**PLXDC2, Plexin domain containing 2, Equus caballus**

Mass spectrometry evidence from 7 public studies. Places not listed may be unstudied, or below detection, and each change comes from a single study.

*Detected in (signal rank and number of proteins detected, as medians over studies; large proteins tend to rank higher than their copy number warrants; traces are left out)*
blood serum: rank 13 of 110 (1 study)
superficial digital flexor tendon: rank 430 of 4600 (1 study)
deep digital flexor tendon: rank 700 of 3900 (1 study)
common digital extensor tendon: rank 850 of 3800 (1 study)
left atrium: rank 1500 of 2800 (2 studies, 1400 to 1600)
articular cartilage: rank 1600 of 3000 (1 study)
left ventricle: rank 2000 of 3600 (2 studies, 1100 to 3000)
right atrium: rank 2200 of 3900 (2 studies, 1300 to 3000)
right ventricle: rank 3000 of 4600 (1 study)

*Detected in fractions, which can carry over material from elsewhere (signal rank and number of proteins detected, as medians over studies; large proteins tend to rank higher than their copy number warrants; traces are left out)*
blood plasma, depleted of abundant proteins: rank 270 of 930 (1 study)

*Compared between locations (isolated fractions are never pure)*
Equus caballus | superficial digital flexor tendon vs common digital extensor tendon | 2.3× higher (n=19)